Title: Agxt2 Alanine--glyoxylate aminotransferase 2, mitochondrial, Mus musculus

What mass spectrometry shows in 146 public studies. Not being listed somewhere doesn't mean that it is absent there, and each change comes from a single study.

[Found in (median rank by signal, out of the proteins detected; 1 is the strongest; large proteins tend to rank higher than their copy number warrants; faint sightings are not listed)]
- hepatocytes | no. 270 of 3600 (6 studies, 160 to 2200)
- kidney tubules | no. 360 of 6100 (2 studies, 330 to 380)
- liver | no. 380 of 4500 (97 studies, middle half 300 to 530)
- kidney | no. 490 of 4600 (27 studies, middle half 440 to 640)
- kidney cortex | no. 340 of 1700 (1 study)
- primary hepatocytes | no. 920 of 4900 (2 studies, 350 to 1500)
- glomerulus | no. 1400 of 4100 (4 studies, 1100 to 1500)
- kidney (Mus musculus with Mouse kidney parvovirus) | no. 1400 of 2100 (1 study)
- glomeruli | no. 3500 of 9700 (1 study)
- kidney glomerulus | no. 3400 of 8800 (1 study)
- subcutaneous adipose tissue | no. 4000 of 8700 (1 study)
- liver sinusoidal endothelial cells | no. 3900 of 6500 (1 study)
- visceral adipose tissue | no. 4000 of 6300 (2 studies, 2700 to 5300)

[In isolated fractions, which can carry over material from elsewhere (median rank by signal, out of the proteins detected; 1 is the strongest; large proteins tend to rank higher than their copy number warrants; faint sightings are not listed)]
- liver, mitochondria | no. 140 of 1800 (8 studies, middle half 130 to 220)
- liver, cytoplasm | no. 280 of 6600 (1 study)
- kidney, mitochondria | no. 190 of 1600 (1 study)
- liver, extracellular vesicles | no. 180 of 1400 (1 study)
- primary hepatocytes, insoluble fraction | no. 240 of 2200 (1 study)
- kidney, extracted fraction | no. 280 of 2300 (1 study)
- kidney tubular epithelial cells, mitochondria | no. 260 of 1400 (1 study)
- liver, nuclear extract | no. 710 of 6500 (1 study)
- liver, membranes | no. 530 of 3500 (1 study)
- kidney, nuclear extract | no. 930 of 7200 (1 study)
- primary hepatocytes, culture medium | no. 650 of 2900 (1 study)

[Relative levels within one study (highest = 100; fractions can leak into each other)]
- liver 100, kidney 71, brain 19
- kidney 100
- liver 100, kidney 56, brain 19

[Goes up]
- 4 weeks vs 1 week of age — kidney of C57BL/6J mice — 2.2x (n=10)
- NPLC0393 vs no NPLC0393, both with CCl4 — liver of male C57BL/6 mice — 1.4x (n=3)
- IMT vs vehicle, both on a chow diet — liver tissue of adult male C57BL/6N mice on a chow diet — 1.6x (n=3)
- IMT vs vehicle, both on a high-fat diet — liver tissue of adult male C57BL/6N mice on a high-fat diet — 1.6x (n=3)
- high-fat diet vs chow diet, both vehicle-treated — liver tissue of adult male C57BL/6N mice on a high-fat diet vs liver tissue of adult male C57BL/6N mice on a chow diet — 1.6x (n=3)
- high-fat diet vs chow diet, both vehicle-treated — ultrapure mitochondria isolated from liver of adult male C57BL/6N mice on a high-fat diet vs ultrapure mitochondria isolated from liver of adult male C57BL/6N mice on a chow diet — 1.6x (n=3)
- 24 h 2D culture of primary hepatocytes vs whole liver — primary hepatocytes isolated from liver of adult male C57BL/6NTac mice and 2D-cultured vs liver of adult male C57BL/6NTac mice — 2.2x (n=8)

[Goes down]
- unilateral ureteral obstruction vs sham operation — kidney of adult mice — 120x (n=5)
- Apc/Smad4 intestinal cancer cachexia vs wild-type littermates, males — liver of C57BL/6N-background mice — 1.3x (n=2)
- CCl4 vs olive oil control — liver of male C57BL/6 mice — 1.5x (n=3)
- MYC-driven hepatocellular carcinoma (MYC on) vs normal liver (MYC off) — liver of LAP-tTA/tetO-MYC mice — 7.8x (n=9)
- hepatocyte Tsc1 knockout with RagA GTP vs wild type — livers of adult female mice after 24 h fasting — 1.7x (n=4)

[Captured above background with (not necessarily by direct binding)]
- BMAL1 pull-down vs IgG, nucleoplasmic fraction at ZT8 — pull-downs from nucleoplasmic fractions of livers of wild-type mice vs pull-downs from pooled nucleoplasmic and nucleolar fractions of livers of wild-type mice — 3x (n=4)

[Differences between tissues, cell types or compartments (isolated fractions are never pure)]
- kidney vs brain — Mus musculus — 3.7x higher (n=2)
- kidney vs brain — Mus musculus — 2.9x higher (n=2)
- liver vs brain — Mus musculus — 5.3x higher (n=2)
- pericentric heterochromatin vs whole nuclei, liver — Mus musculus liver — quantified only in liver nuclei (n=3)
- lung vs kidney — Mus musculus — quantified only in kidney (n=3)
- lung vs liver, ZT7 — Mus musculus nuclear extract — quantified only in Liver ZT7 (n=3)
- lung vs liver, ZT10 — Mus musculus nuclear extract — quantified only in Liver ZT10 (n=3)